# calcium/calmodulin-dependent protein kinase (camk2a) in Danio rerio

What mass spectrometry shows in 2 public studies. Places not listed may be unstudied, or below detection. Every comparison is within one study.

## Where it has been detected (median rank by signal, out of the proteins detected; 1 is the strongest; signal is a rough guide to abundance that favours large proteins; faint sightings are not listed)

- telencephalon | #45 of 700 (1 study)
- tectum and habenula | #260 of 720 (1 study)
- larva | #2800 of 6000 (1 study)